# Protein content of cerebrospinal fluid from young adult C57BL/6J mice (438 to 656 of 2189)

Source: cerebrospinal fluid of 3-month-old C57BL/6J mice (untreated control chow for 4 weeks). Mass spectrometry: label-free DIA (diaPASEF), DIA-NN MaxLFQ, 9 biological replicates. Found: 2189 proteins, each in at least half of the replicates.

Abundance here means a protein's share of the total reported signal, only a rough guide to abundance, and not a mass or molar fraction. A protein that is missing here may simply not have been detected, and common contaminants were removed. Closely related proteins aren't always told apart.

Vcam1 (Vascular cell adhesion protein 1) [P29533]: 0.025%; C7 (Complement component C7) [D3YXF5]: 0.025%; Sema6d (Semaphorin-6D) [Q76KF0]: 0.025%; Prg4 (Proteoglycan 4) [Q9JM99]: 0.024%; Adam23 (Disintegrin and metalloproteinase domain-containing protein 23) [Q9R1V7]: 0.024%; Xxylt1 (Xyloside xylosyltransferase 1) [Q3U4G3]: 0.024%; Tmem132e (Transmembrane protein 132E) [Q6IEE6]: 0.024%; Npdc1 (Neural proliferation differentiation and control protein 1) [Q64322]: 0.024%; Gkn3 (Gastrokine-3) [Q9D0T7]: 0.024%; Rgma (Repulsive guidance molecule A) [Q6PCX7]: 0.024%; Fam20c (Extracellular serine/threonine protein kinase FAM20C) [Q5MJS3]: 0.024%; Hint1 (Adenosine 5'-monophosphoramidase HINT1) [P70349]: 0.024%; Pcdh1 (Protocadherin 1) [Q8CFX3]: 0.024%; Scube1 (Signal peptide, CUB and EGF-like domain-containing protein 1) [Q6NZL8]: 0.024%; Dpp7 (Dipeptidyl peptidase 2) [Q9ET22]: 0.024%; Selenbp1 (Methanethiol oxidase) [P17563]: 0.024%; Cd14 (Monocyte differentiation antigen CD14) [P10810]: 0.023%; Csf1 (Macrophage colony-stimulating factor 1) [P07141]: 0.023%; Cdh4 (Cadherin-4) [P39038]: 0.023%; Pgm5 (Phosphoglucomutase-like protein 5) [Q8BZF8]: 0.023%; Igkv5-39 (Immunoglobulin kappa variable 5-39) [A0A075B5M7]: 0.023%; Nme2 (Nucleoside diphosphate kinase B) [Q01768]: 0.023%.
Lamc1 (Laminin subunit gamma-1) [P02468]: 0.023%; F5 (Coagulation factor V) [O88783]: 0.023%; Itih4 (Inter alpha-trypsin inhibitor, heavy chain 4) [A6X935]: 0.023%; Bpnt2 (Golgi-resident adenosine 3',5'-bisphosphate 3'-phosphatase) [Q80V26]: 0.023%; D430041D05Rik (RIKEN cDNA D430041D05 gene) [A0A2R8VHF1]: 0.023%; Mup8 (Major urinary protein 8) [E9PVW0]: 0.023%; Serpinb6 (Serpin B6) [Q60854]: 0.022%; Pglyrp2 (N-acetylmuramoyl-L-alanine amidase) [Q8VCS0]: 0.022%; Klkb1 (Plasma kallikrein) [P26262]: 0.022%; Cbln4 (Cerebellin-4) [Q8BME9]: 0.022%; Scn4b (Sodium channel regulatory subunit beta-4) [Q7M729]: 0.022%; Megf10 (Multiple epidermal growth factor-like domains protein 10) [Q6DIB5]: 0.022%; Pdgfb (Platelet-derived growth factor subunit B) [P31240]: 0.022%; Cmbl (Carboxymethylenebutenolidase homolog) [Q8R1G2]: 0.022%; Ndrg4 (Protein NDRG4) [Q8BTG7]: 0.022%; Mfge8 (Lactadherin) [P21956]: 0.022%; Tnfrsf12a (Tumor necrosis factor receptor superfamily member 12A) [Q9CR75]: 0.022%; Gpi (Glucose-6-phosphate isomerase) [P06745]: 0.022%; Ctbs (Di-N-acetylchitobiase) [Q8R242]: 0.022%; Mup3 (Major urinary protein 3) [P04939]: 0.022%; Mgp (Matrix Gla protein) [P19788]: 0.022%; Hamp2 (Hepcidin-2) [Q80T19]: 0.022%.
Efna3 (Ephrin-A3) [O08545]: 0.021%; Frrs1l (DOMON domain-containing protein FRRS1L) [B1AXV0]: 0.021%; Galnt16 (Polypeptide N-acetylgalactosaminyltransferase 16) [Q9JJ61]: 0.021%; Eef2 (Elongation factor 2) [P58252]: 0.021%; Cbln3 (Cerebellin-3) [Q9JHG0]: 0.021%; Colec12 (Collectin-12) [Q8K4Q8]: 0.021%; Arf4 (ADP-ribosylation factor 4) [P61750]: 0.021%; Susd5 (Sushi domain containing 5) [G3UW60]: 0.021%; Cntn3 (Contactin-3) [Q07409]: 0.021%; Shisa5 (Protein shisa-5) [Q9D7I0]: 0.02%; Cotl1 (Coactosin-like protein) [Q9CQI6]: 0.02%; Crip1 (Cysteine-rich protein 1) [P63254]: 0.02%; Pdgfa (Platelet-derived growth factor subunit A) [P20033]: 0.02%; Pcbp2 (Poly(rC)-binding protein 2) [Q61990]: 0.02%; Ly6e (Lymphocyte antigen 6E) [Q64253]: 0.02%; Ran (GTP-binding nuclear protein Ran) [P62827]: 0.02%; Plxnb2 (Plexin-B2) [B2RXS4]: 0.02%; Pcsk1 (Neuroendocrine convertase 1) [P63239]: 0.02%; Ube2n (Ubiquitin-conjugating enzyme E2 N) [P61089]: 0.02%; Nsf (Vesicle-fusing ATPase) [P46460]: 0.02%; Nlgn4l (Neuroligin 4-like) [B0F2B4]: 0.02%; Calm1/Calm2/Calm3 (Calmodulin-1) [P0DP26]: 0.02%.
Tpm3-rs7 (Tropomyosin 3, related sequence 7) [D3Z2H9]: 0.02%; Dner (Delta and Notch-like epidermal growth factor-related receptor) [Q8JZM4]: 0.02%; Amy1 (Alpha-amylase 1) [P00687]: 0.02%; Heg1 (Protein HEG homolog 1) [E9Q7X6]: 0.02%; Bgn (Biglycan) [P28653]: 0.02%; F13a1 (Coagulation factor XIII A chain) [Q8BH61]: 0.02%; Ces1b (Carboxylic ester hydrolase) [D3Z5G7]: 0.019%; P01646 (Ig kappa chain V-V region HP 123E6): 0.019%; Cacna2d3 (Voltage-dependent calcium channel subunit alpha-2/delta-3) [Q9Z1L5]: 0.019%; Cdh18 (Cadherin 18) [E9Q9Q6]: 0.019%; Igkv1-110 (Immunoglobulin kappa variable 1-110) [A0A0B4J1I0]: 0.019%; H1-3 (Histone H1.3) [P43277]: 0.019%; Gstm2 (Glutathione S-transferase Mu 2) [P15626]: 0.019%; Pygm (Glycogen phosphorylase, muscle form) [Q9WUB3]: 0.019%; Avp (Vasopressin-neurophysin 2-copeptin) [P35455]: 0.019%; Sh3bgrl3 (SH3 domain-binding glutamic acid-rich-like protein 3) [Q91VW3]: 0.019%; Lrp1 (Prolow-density lipoprotein receptor-related protein 1) [Q91ZX7]: 0.019%; Hsp90b1 (Endoplasmin) [P08113]: 0.019%; Glul (Glutamine synthetase) [P15105]: 0.019%; Adamts4 (A disintegrin and metalloproteinase with thrombospondin motifs 4) [Q8BNJ2]: 0.019%; Rarres2 (Retinoic acid receptor responder protein 2) [Q9DD06]: 0.019%; Capg (Macrophage-capping protein) [P24452]: 0.019%.
Glo1 (Lactoylglutathione lyase) [Q9CPU0]: 0.019%; Cd83 (CD83 antigen) [O88324]: 0.019%; L1cam (Neural cell adhesion molecule L1) [P11627]: 0.018%; C6 (Complement component C6) [E9Q6D8]: 0.018%; Uchl1 (Ubiquitin carboxyl-terminal hydrolase isozyme L1) [Q9R0P9]: 0.018%; Marcksl1 (MARCKS-related protein) [P28667]: 0.018%; Cst6 (Cystatin E/M) [Q9D1B1]: 0.018%; Nxph1 (Neurexophilin-1) [Q61200]: 0.018%; P01643 (Ig kappa chain V-V region MOPC 173): 0.018%; Lingo1 (Leucine-rich repeat and immunoglobulin-like domain-containing nogo receptor-interacting protein 1) [Q9D1T0]: 0.018%; Cdh11 (Cadherin-11) [P55288]: 0.018%; Fxyd2 (Sodium/potassium-transporting ATPase subunit gamma) [Q04646]: 0.018%; Igf1 (Insulin-like growth factor 1) [P05017]: 0.018%; Smpdl3a (Cyclic GMP-AMP phosphodiesterase SMPDL3A) [P70158]: 0.018%; Atp6ap2 (Renin receptor) [Q9CYN9]: 0.018%; Arsa (Arylsulfatase A) [P50428]: 0.018%; Hnrnpa2b1 (Heterogeneous nuclear ribonucleoproteins A2/B1) [O88569]: 0.018%; Mgat2 (Alpha-1,6-mannosyl-glycoprotein 2-beta-N-acetylglucosaminyltransferase) [Q921V5]: 0.018%; Ptprg (Receptor-type tyrosine-protein phosphatase gamma) [Q05909]: 0.018%; P18528 (Ig heavy chain V region 6.96): 0.018%; Cntn4 (Contactin-4) [Q69Z26]: 0.018%; Cpn2 (Carboxypeptidase N subunit 2) [Q9DBB9]: 0.018%.
Efnb2 (Ephrin-B2) [P52800]: 0.018%; Prcp (Lysosomal Pro-X carboxypeptidase) [Q7TMR0]: 0.018%; Phpt1 (14 kDa phosphohistidine phosphatase) [Q9DAK9]: 0.017%; Mag (Myelin-associated glycoprotein) [P20917]: 0.017%; Qdpr (Dihydropteridine reductase) [Q8BVI4]: 0.017%; Ret (Proto-oncogene tyrosine-protein kinase receptor Ret) [P35546]: 0.017%; Gns (N-acetylglucosamine-6-sulfatase) [Q8BFR4]: 0.017%; Cdh5 (Cadherin-5) [P55284]: 0.017%; Hexa (Beta-hexosaminidase subunit alpha) [P29416]: 0.017%; Fam174a (Membrane protein FAM174A) [Q9D3L0]: 0.017%; Apoc3 (Apolipoprotein C-III) [P33622]: 0.017%; Icoslg (ICOS ligand) [Q9JHJ8]: 0.017%; Shisa7 (Protein shisa-7) [Q8C3Q5]: 0.017%; Hsp90aa1 (Heat shock protein HSP 90-alpha) [P07901]: 0.017%; Fth1 (Ferritin heavy chain) [P09528]: 0.017%; Rtn4rl1 (Reticulon-4 receptor-like 1) [Q8K0S5]: 0.017%; Actc1 (Actin, alpha cardiac muscle 1) [P68033]: 0.017%; Pcp4 (Calmodulin regulator protein PCP4) [P63054]: 0.016%; Atp1a2 (Sodium/potassium-transporting ATPase subunit alpha-2) [Q6PIE5]: 0.016%; Cntnap4 (Contactin-associated protein-like 4) [Q99P47]: 0.016%; Eif5a (Eukaryotic translation initiation factor 5A-1) [P63242]: 0.016%; F10 (Coagulation factor X) [O88947]: 0.016%.
Tmc5 (Transmembrane channel-like protein 5) [Q32NZ6]: 0.016%; Gfra1 (GDNF family receptor alpha-1) [P97785]: 0.016%; Oaf (Out at first protein homolog) [Q8QZR4]: 0.016%; Lrrn1 (Leucine-rich repeat neuronal protein 1) [Q61809]: 0.016%; Stmn2 (Stathmin-2) [P55821]: 0.016%; Bmp1 (Bone morphogenetic protein 1) [P98063]: 0.016%; Srsf3 (Serine/arginine-rich splicing factor 3) [P84104]: 0.016%; Serpine2 (Glia-derived nexin) [Q07235]: 0.016%; Isyna1 (Inositol-3-phosphate synthase 1) [Q9JHU9]: 0.016%; Dstn (Destrin) [Q9R0P5]: 0.016%; S100b (Protein S100-B) [P50114]: 0.016%; Ndrg2 (Protein NDRG2) [Q9QYG0]: 0.016%; Oxt (Oxytocin-neurophysin 1) [P35454]: 0.016%; Igkv8-27 (Immunoglobulin kappa chain variable 8-27) [A0A075B5N4]: 0.016%; Ahcy (Adenosylhomocysteinase) [P50247]: 0.016%; Lrtm2 (Leucine-rich repeat and transmembrane domain-containing protein 2) [Q8BGX3]: 0.016%; Omd (Osteomodulin) [O35103]: 0.016%; Acyp1 (Acylphosphatase-1) [P56376]: 0.016%; Itih1 (Inter-alpha-trypsin inhibitor heavy chain H1) [Q61702]: 0.016%; Tpp1 (Tripeptidyl-peptidase 1) [O89023]: 0.015%; Alcam (CD166 antigen) [Q61490]: 0.015%; Tubb4a (Tubulin beta-4A chain) [Q9D6F9]: 0.015%.
P01675 (Ig kappa chain V-VI region XRPC 44): 0.015%; Ppib (Peptidyl-prolyl cis-trans isomerase B) [P24369]: 0.015%; Ighv4-1 (Immunoglobulin heavy variable 4-1) [A0A075B5R5]: 0.015%; Luzp2 (Leucine zipper protein 2) [Q8BGY3]: 0.015%; Rgmb (Repulsive guidance molecule B) [Q7TQ33]: 0.015%; Pdxk (Pyridoxal kinase) [Q8K183]: 0.015%; Tpm2 (Tropomyosin beta chain) [P58774]: 0.015%; P01654 (Ig kappa chain V-III region PC 2880/PC 1229): 0.015%; Robo1 (Roundabout homolog 1) [O89026]: 0.015%; Cacna2d2 (Voltage-dependent calcium channel subunit alpha-2/delta-2) [Q6PHS9]: 0.015%; Ap2b1 (AP-2 complex subunit beta) [Q9DBG3]: 0.015%; Prdx4 (Peroxiredoxin-4) [O08807]: 0.015%; Sort1 (Sortilin) [Q6PHU5]: 0.015%; Rtn4r (Reticulon-4 receptor) [Q99PI8]: 0.015%; Psmb2 (Proteasome subunit beta type-2) [Q9R1P3]: 0.015%; Abhd14b (Putative protein-lysine deacylase ABHD14B) [Q8VCR7]: 0.015%; Gpm6a (Neuronal membrane glycoprotein M6-a) [P35802]: 0.015%; Gsta4 (Glutathione S-transferase A4) [P24472]: 0.015%; Pnp (Purine nucleoside phosphorylase) [P23492]: 0.015%; P4hb (Protein disulfide-isomerase) [P09103]: 0.015%; Gria4 (Glutamate receptor 4) [Q9Z2W8]: 0.015%; Sema4b (Semaphorin-4B) [Q62179]: 0.015%.
Rps28 (Small ribosomal subunit protein eS28) [P62858]: 0.015%; Rtn4rl2 (Reticulon-4 receptor-like 2) [Q7M6Z0]: 0.015%; Ighv1-82 (Immunoglobulin heavy variable 1-82) [A0A0B4J1J7]: 0.015%; Ptprf (Receptor-type tyrosine-protein phosphatase F) [A2A8L5]: 0.014%; Rab1a (Ras-related protein Rab-1A) [P62821]: 0.014%; Lypd6b (Ly6/PLAUR domain-containing protein 6B) [Q9D7F2]: 0.014%; Lamp2 (Lysosome-associated membrane glycoprotein 2) [P17047]: 0.014%; Serpina10 (Protein Z-dependent protease inhibitor) [Q8R121]: 0.014%; Plbd2 (Putative phospholipase B-like 2) [Q3TCN2]: 0.014%; Ctso (Cathepsin O) [Q8BM88]: 0.014%; Cxcl16 (C-X-C motif chemokine 16) [Q8BSU2]: 0.014%; Tpm1 (Tropomyosin alpha-1 chain) [P58771]: 0.014%; Hgfac (Hepatocyte growth factor activator serine protease) [Q9R098]: 0.014%; Ganab (Neutral alpha-glucosidase AB) [Q8BHN3]: 0.014%; Tpm3 (Tropomyosin alpha-3 chain) [P21107]: 0.014%; Pcsk2 (Neuroendocrine convertase 2) [P21661]: 0.014%; Aldh7a1 (Alpha-aminoadipic semialdehyde dehydrogenase) [Q9DBF1]: 0.014%; Igkv6-13 (Immunoglobulin kappa variable 6-13) [A0A075B5N7]: 0.014%; Rps19 (Small ribosomal subunit protein eS19) [Q9CZX8]: 0.014%; Anp32a (Acidic leucine-rich nuclear phosphoprotein 32 family member A) [O35381]: 0.014%; Pfn2 (Profilin-2) [Q9JJV2]: 0.014%; Mmp17 (Matrix metalloproteinase-17) [Q9R0S3]: 0.014%.
Ahnak (AHNAK nucleoprotein (desmoyokin)) [E9Q616]: 0.014%; Pcmt1 (Protein-L-isoaspartate(D-aspartate) O-methyltransferase) [P23506]: 0.014%; Fuca1 (Tissue alpha-L-fucosidase) [Q99LJ1]: 0.014%; Cadm2 (Cell adhesion molecule 2) [Q8BLQ9]: 0.014%; Fabp5 (Fatty acid-binding protein 5) [Q05816]: 0.014%; Qpct (Glutaminyl-peptide cyclotransferase) [Q9CYK2]: 0.014%; Mtpn (Myotrophin) [P62774]: 0.014%; Atox1 (Copper transport protein ATOX1) [O08997]: 0.014%; Bsg (Basigin) [P18572]: 0.014%; Mia (Melanoma-derived growth regulatory protein) [Q61865]: 0.014%; Dlk1 (Protein delta homolog 1) [Q09163]: 0.013%; Ntrk2 (BDNF/NT-3 growth factors receptor) [P15209]: 0.013%; Pcdh9 (Protocadherin 9) [F8VPK8]: 0.013%; Igkv4-59 (Immunoglobulin kappa variable 4-59) [A0A0B4J1I8]: 0.013%; Galnt1 (Polypeptide N-acetylgalactosaminyltransferase 1) [O08912]: 0.013%; Skp1 (S-phase kinase-associated protein 1) [Q9WTX5]: 0.013%; Megf9 (Multiple epidermal growth factor-like domains protein 9) [Q8BH27]: 0.013%; Stmn1 (Stathmin) [P54227]: 0.013%; Comp (Cartilage oligomeric matrix protein) [Q9R0G6]: 0.013%; Cfp (Properdin) [P11680]: 0.013%; Gap43 (Neuromodulin) [P06837]: 0.013%.